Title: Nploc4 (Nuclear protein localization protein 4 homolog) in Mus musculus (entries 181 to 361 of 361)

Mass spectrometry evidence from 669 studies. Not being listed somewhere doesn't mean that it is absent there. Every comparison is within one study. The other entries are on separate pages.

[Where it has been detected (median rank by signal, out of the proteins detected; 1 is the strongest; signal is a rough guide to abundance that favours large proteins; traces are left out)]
- peritoneal exudate cells  no. 1700 of 4700 (1 study)
- cerebellum  no. 1900 of 6000 (7 studies, 1600 to 2400)
- splenic red pulp macrophages  no. 2000 of 6400 (1 study)
- gonadal white adipocytes  no. 2200 of 7600 (1 study)
- cerebral cortex  no. 1800 of 5000 (13 studies, middle half 1500 to 2600)
- γδT17 cells  no. 2000 of 6100 (1 study)
- CGR8 cells  no. 2000 of 6000 (1 study)
- osteoclasts  no. 1500 of 3400 (1 study)
- activated splenocytes  no. 1800 of 5000 (1 study)
- Neuro-2a cells  no. 2100 of 6900 (3 studies, 1900 to 2700)
- Pfa1 embryonic fibroblasts  no. 1100 of 1900 (1 study)
- peritoneal macrophages  no. 2100 of 6800 (1 study)
- subcutaneous adipose tissue  no. 2100 of 6200 (2 studies, 1800 to 2300)
- midbrain  no. 1900 of 5100 (1 study)
- RAW264.7 cells (Mus musculus with Streptococcus suis)  no. 1400 of 2800 (1 study)
- colon epithelial cells  no. 2000 of 5800 (4 studies, 560 to 2900)
- naive CD4+ T cells  no. 1600 of 3800 (3 studies, 1100 to 1800)
- leukemia stem cells  no. 2000 of 6100 (2 studies, 2000 to 2100)
- hematopoietic progenitor cells  no. 2200 of 6600 (1 study)
- preCFU-E bone marrow progenitors  no. 1800 of 4400 (1 study)
- embryonic stem cells  no. 1900 of 5000 (24 studies, middle half 1500 to 2300)
- Y1 cells  no. 1600 of 3400 (1 study)
- bone marrow-derived dendritic cells (Mus musculus with Murine coronavirus)  no. 1400 of 2600 (1 study)
- natural killer cells  no. 1800 of 4600 (2 studies, 1700 to 1900)
- brain  no. 1900 of 5100 (39 studies, middle half 1500 to 2300)
- pre-B cells  no. 1500 of 3000 (2 studies, 1300 to 1700)
- GT1-7 cells  no. 1700 of 3700 (1 study)
- RAW264.7 cells  no. 1900 of 5100 (4 studies, 870 to 2300)
- hepatocytes  no. 1700 of 3900 (5 studies, 860 to 2700)
- kidney  no. 2000 of 5500 (22 studies, middle half 1700 to 2400)
- primary hepatocytes  no. 1900 of 4900 (2 studies, 1800 to 2100)
- spleen T cells  no. 1600 of 3300 (1 study)
- lens  no. 1500 of 3100 (2 studies, 1400 to 1600)
- lung adenocarcinoma cells  no. 2100 of 5500 (1 study)
- striatum  no. 2100 of 5700 (7 studies, 1700 to 3000)
- corpus callosum  no. 2000 of 5100 (2 studies)
- lung  no. 2100 of 5800 (17 studies, middle half 1500 to 2400)
- preMegE bone marrow progenitors  no. 1800 of 4200 (1 study)
- calvarial osteoblasts  no. 2000 of 4800 (1 study)
- tail tendon  no. 1400 of 2300 (1 study)
- hippocampus  no. 2000 of 4800 (30 studies, middle half 1700 to 2500)
- bone marrow-derived dendritic cells  no. 1500 of 2900 (2 studies, 1400 to 1600)
- monocytic MDSCs  no. 1200 of 1900 (1 study)
- distal colon  no. 2200 of 6000 (1 study)
- brain endothelial cells  no. 1900 of 4300 (5 studies, 1500 to 2100)
- frontal cortex  no. 2100 of 5400 (2 studies, 2000 to 2200)
- triceps brachii muscle  no. 1300 of 2000 (1 study)
- proximal colon  no. 2200 of 5900 (1 study)
- submandibular gland  no. 1800 of 3900 (1 study)
- ileum  no. 2300 of 6100 (1 study)
- pluripotent stem cells  no. 2400 of 7000 (1 study)
- dentate gyrus  no. 2000 of 4700 (1 study)
- bone marrow-derived macrophages (Mus musculus with Mycobacterium avium)  no. 1400 of 2100 (1 study)
- prefrontal cortex  no. 2200 of 5600 (4 studies, 1000 to 2500)
- forebrain excitatory neurons  no. 2000 of 4700 (1 study)
- TtT/GF cells  no. 1300 of 2000 (1 study)
- marginal zone B cells  no. 2100 of 4900 (1 study)
- splenic marginal zone B cells  no. 2100 of 4900 (1 study)
- subcutaneous white adipose tissue  no. 2300 of 6100 (3 studies, 2300 to 3000)
- mesangial cells  no. 1800 of 3500 (1 study)
- sublingual gland  no. 1900 of 3900 (1 study)
- alveolar type 2 cells  no. 1800 of 3700 (1 study)
- T-cell blasts  no. 1900 of 4100 (1 study)
- immortalized bone marrow-derived macrophages  no. 2000 of 4400 (5 studies, 1300 to 2600)
- colon (Mus musculus with Citrobacter rodentium)  no. 2100 of 4700 (1 study)
- cultured hippocampal neurons  no. 2000 of 4400 (1 study)
- 3T3-L1 adipocytes  no. 1700 of 3000 (1 study)
- small intestine  no. 2400 of 6000 (2 studies, 1800 to 2900)
- tendon  no. 1700 of 3000 (2 studies, 1500 to 1800)
- pulmonary artery smooth muscle cells  no. 1400 of 2200 (1 study)
- BMA3.1A7 cells  no. 2300 of 5500 (1 study)
- cardiomyocytes  no. 2300 of 5800 (2 studies, 1500 to 3200)
- olfactory bulb  no. 1900 of 3600 (3 studies, 1800 to 2100)
- brown adipose tissue  no. 2100 of 4700 (8 studies, middle half 1700 to 2400)
- retina  no. 2100 of 4500 (9 studies, middle half 1800 to 2200)
- induced regulatory T cells  no. 1900 of 3800 (1 study)
- stomach  no. 2800 of 7700 (3 studies, 2400 to 3700)
- oocytes and preimplantation embryos  no. 1600 of 2600 (1 study)
- cardiac outflow tract  no. 2500 of 6200 (1 study)
- colon  no. 2100 of 4400 (8 studies, middle half 2100 to 2300)
- pancreatic cancer cells  no. 2700 of 7100 (1 study)
- cortical GFP-negative cells  no. 2200 of 4700 (1 study)
- glomerulus  no. 2300 of 5100 (4 studies, 2200 to 2900)
- brainstem  no. 1900 of 3300 (1 study)
- intestine  no. 2800 of 7600 (3 studies, 2800 to 3500)
- J774A.1 cells  no. 2500 of 5900 (1 study)
- bone marrow monocytes  no. 2100 of 4100 (1 study)
- MPC3 cells  no. 1600 of 2500 (1 study)
- blood plasma  no. 1600 of 2400 (1 study)
- colon epithelium (Mus musculus with Citrobacter rodentium)  no. 2600 of 6300 (1 study)
- aorta  no. 2200 of 4400 (3 studies, 1700 to 2300)
- heart infarct border zone  no. 1800 of 2900 (1 study)
- jejunum  no. 2500 of 5400 (3 studies, 2200 to 3500)
- spinal cord  no. 2000 of 3400 (4 studies, 1900 to 2900)
- gonadal adipose tissue  no. 2700 of 6400 (1 study)
- pancreatic cancer organoids  no. 2400 of 5100 (1 study)
- cecum  no. 2200 of 4200 (1 study)
- back skin  no. 2100 of 3600 (1 study)
- cortex  no. 2300 of 4200 (1 study)
- small intestine epithelium  no. 2300 of 4200 (2 studies, 2300 to 2400)
- circle of Willis  no. 2300 of 4000 (1 study)
- inhibitory forebrain neurons  no. 2200 of 3800 (1 study)
- ventral tegmental area  no. 2100 of 3200 (1 study)
- bone marrow  no. 3000 of 6200 (3 studies, 1700 to 3100)
- liver-recruited macrophages  no. 2600 of 4600 (1 study)
- mixed forebrain culture  no. 2300 of 3300 (1 study)
- dentate gyrus granule cell layer  no. 2400 of 3700 (1 study)
- kidney tubules  no. 3100 of 6100 (2 studies, 3100 to 3200)
- forepaw  no. 2400 of 3500 (1 study)
- intestinal epithelial cells  no. 3600 of 7300 (1 study)
- intestinal organoids  no. 3300 of 5300 (2 studies, 2500 to 4000)
- large intestine  no. 3900 of 7300 (1 study)

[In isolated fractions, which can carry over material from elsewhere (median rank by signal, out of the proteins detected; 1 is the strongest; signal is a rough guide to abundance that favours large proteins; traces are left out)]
- early differentiated embryonic stem cells, chromatin  no. 360 of 4200 (1 study)
- liver, extracellular vesicles  no. 220 of 1400 (1 study)
- brain and spinal cord, myelin  no. 430 of 4400 (1 study)
- epiblast stem cells, chromatin  no. 450 of 4000 (1 study)
- embryonic stem cells, chromatin  no. 470 of 3500 (3 studies, 360 to 1900)
- blood plasma, extracellular vesicles  no. 330 of 1500 (1 study)
- MIN6 cells, culture medium  no. 290 of 1100 (1 study)
- gastrocnemius muscle, soluble fraction  no. 780 of 4300 (1 study)
- liver, post-nuclear supernatant  no. 850 of 3800 (1 study)
- embryonic fibroblasts, membranes  no. 860 of 3700 (1 study)
- pancreatic cancer cells, culture medium  no. 760 of 2800 (1 study)
- mesothelial cells, cytosol  no. 980 of 4200 (1 study)
- heart left ventricle, soluble fraction  no. 950 of 3800 (1 study)
- MH-S cells, extracellular vesicles  no. 1000 of 4300 (1 study)
- primary myoblasts, cytoplasm  no. 970 of 3800 (1 study)
- cerebral cortex, cytosol  no. 1500 of 8200 (1 study)
- hippocampus, cytosol  no. 1400 of 7800 (1 study)
- liver, cytoplasm  no. 1400 of 6600 (1 study)
- embryonic stem cells, nucleus  no. 1200 of 4200 (1 study)
- C2C12 cells, cytoplasm  no. 1500 of 6900 (1 study)
- liver, nuclear extract  no. 1500 of 6500 (1 study)
- brain microvessels, microvascular fragments  no. 1800 of 9100 (1 study)
- cortical neuron neurites, neurites  no. 1300 of 4500 (1 study)
- bone marrow, cytoplasm  no. 1600 of 7300 (1 study)
- gonadal white adipocytes, culture medium  no. 1700 of 6900 (1 study)
- cortical neuron soma, soma  no. 1600 of 5800 (1 study)
- brain endothelial cells, extracellular vesicles  no. 1400 of 4900 (1 study)
- cerebral cortex, synaptoneurosomes  no. 2000 of 8600 (1 study)
- mesothelial cells, membranes  no. 1700 of 6000 (1 study)
- lung, nuclear extract  no. 1900 of 7400 (1 study)
- bone marrow, membranes  no. 2400 of 8500 (1 study)

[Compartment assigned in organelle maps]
- cytoplasm  liver

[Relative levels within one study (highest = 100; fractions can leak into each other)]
- liver 100, brain 49, kidney 41
- thymus 100, lung 97, spleen 80, kidney 32
- skeletal muscle 100, gonadal adipose tissue 74, subcutaneous white adipose tissue 68, bone marrow 65, down to large intestine 45
- fractions of 4T1 cells: large extracellular vesicles 100, 2800 g pellet 70, small extracellular vesicles 62, blebbisomes 62, down to motile vesicles 21

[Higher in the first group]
- heart tissue of mice | heterozygous Chchd10 mutant knock-in vs wild type | 1.4-fold (n=4)
- kidney of adult mice | unilateral ureteral obstruction vs sham operation | 1.6-fold (n=5)
- SILAC heavy-labelled mouse MIN6 insulinoma cells | lean-mouse adipocyte EVs (ultracentrifugation) vs vehicle | 1.6-fold (n=4)
- SILAC heavy-labelled mouse MIN6 insulinoma cells | obese-mouse adipocyte EVs (ultracentrifugation) vs vehicle | 1.7-fold (n=4)
- primary hepatocytes isolated from liver of adult male C57BL/6NTac mice and 2D-cultured vs liver of adult male C57BL/6NTac mice | 24 h 2D culture of primary hepatocytes vs whole liver | 1.6-fold (n=8)
- small intestinal crypts of young mice | dietary restriction vs ad libitum feeding | 4-fold (n=4)

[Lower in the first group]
- single pre-implantation mouse embryos | mTOR inhibitor (5 days) vs normal E4.5 | 1.5-fold (n=4)
- EpCAM+ colonic epithelial cells sorted from distal colon of C57BL/6 mice | wild-type C. rodentium-attached cells (6 dpi) vs uninfected | 1.3-fold (n=3)
- EpCAM+ colonic epithelial cells sorted from distal colon of C57BL/6 mice | CRM12 C. rodentium-attached cells (6 dpi) vs uninfected | 1.5-fold (n=3)
- mouse embryonic fibroblasts and early iPSC colonies during reprogramming with Yamanaka factors | CYLD-deficient vs wild-type, day 4 of reprogramming | 1.8-fold (n=3)
- superior mesenteric artery of 14-week-old mice | smooth muscle-specific LRP1 knockout vs wild type | 1.7-fold (n=4)

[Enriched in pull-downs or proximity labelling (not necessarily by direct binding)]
- streptavidin pull-downs of biotinylated proteins from cultured mouse embryonic cortical neurons | Myc-BirA*-TRIM67 deltaRING pull-down vs Myc-BirA* alone | 2.3-fold (n=2)
- immunoprecipitates from E11.5 mouse embryos | IFT140 pull-down vs GFP control pull-down, in wild-type embryos | 24-fold (n=6)
- immunoprecipitates from E11.5 mouse embryos | IFT140 pull-down vs GFP control pull-down, in Wdr35 knockout embryos | 12-fold (n=6)
- anti-AP-2α pull-downs from embryonic mouse telencephalon (cortex) lysates vs anti-IgG pull-downs from embryonic mouse telencephalon (cortex) lysates | AP-2α pull-down vs control IgG | quantified only in AP-2α pull-down (n=5)
- anti-human alpha-1 antitrypsin immunoprecipitates from livers of male C57BL/6J mice | anti-Z-AAT immunoprecipitation in PiZ mice vs in wild-type mice | quantified only in AAT IP PiZ (n=4)

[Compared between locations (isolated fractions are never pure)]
- extracellular vesicles from mouse 4T1 breast cancer cells | MoVes vs small EVs | 2.6-fold lower (n=3)
- extracellular vesicles from mouse 4T1 breast cancer cells | MoVes vs large EVs | 5.5-fold lower (n=3)
- Mus musculus | brain capillary fraction vs whole brain lysate | 3.3-fold lower (n=4)
- Mus musculus synaptic membranes | cerebellum vs hippocampus, males | 1.6-fold higher (n=4)
- Mus musculus | GFP-positive interneurons vs GFP-negative cells, both from sham mice | 1.7-fold higher (n=6)
- Mus musculus | dorsal spinal cord vs dorsal root ganglia | 1.9-fold lower (n=6)
- Mus musculus nuclear extract | kidney vs liver, ZT4 | 1.6-fold lower (n=3)
- Mus musculus nuclear extract | kidney vs liver, ZT7 | 1.7-fold lower (n=3)
- Mus musculus nuclear extract | kidney vs liver, ZT10 | 1.7-fold lower (n=3)
- Mus musculus | liver vs brain | 2-fold higher (n=2)
- Mus musculus | liver vs brain | 1.7-fold higher (n=2)
- Mus musculus | lung vs kidney | 2.3-fold higher (n=3)
- Mus musculus nuclear extract | lung vs liver, ZT7 | 1.7-fold lower (n=3)
- Mus musculus nuclear extract | lung vs liver, ZT10 | 1.8-fold lower (n=3)
- Mus musculus T-cell blasts | TIS vs parental cell lysate | 2.6-fold higher (n=3)
- soleus muscle of mice, dissected into parts | tendon vs muscle-tendon junction | 1.9-fold lower (n=4)

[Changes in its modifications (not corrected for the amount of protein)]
- K545 ubiquitylation (GlyGly on lysine) (P60670): tibialis anterior muscle of adult C57BL/6 mice electroporated with plasmid | MuRF1 overexpression vs empty vector control | 3.4-fold higher (n=4)